== Mus musculus Stk36 (Serine/threonine-protein kinase 36) ==

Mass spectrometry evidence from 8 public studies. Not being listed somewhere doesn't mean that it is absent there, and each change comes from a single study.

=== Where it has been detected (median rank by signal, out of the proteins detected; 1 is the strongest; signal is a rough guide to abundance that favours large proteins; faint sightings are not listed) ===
- round spermatids | rank 2200 of 6100 (2 studies)
- testis | rank 2400 of 5200 (3 studies, 2000 to 2900)
- brain endothelial cells | rank 5000 of 7200 (1 study)

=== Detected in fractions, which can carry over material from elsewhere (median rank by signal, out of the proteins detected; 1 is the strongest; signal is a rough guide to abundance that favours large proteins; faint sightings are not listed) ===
- GT1-7 cells, mitochondria | rank 820 of 3400 (1 study)

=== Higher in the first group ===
- sorted male germ cells from mouse testis | round spermatids vs late diplotene spermatocytes | 1.8-fold (n=3)
- sorted male germ cells from mouse testis | early pachytene vs zygotene spermatocytes | 2.3-fold (n=3)

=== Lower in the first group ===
- testes of adult mice | Mov10l1 conditional knockout vs littermate control | 1.9-fold (n=5)
- testis of six-week-old male C57 mice | NHWD870 (4 mg/kg, 3 weeks) vs untreated | 1.4-fold (n=3)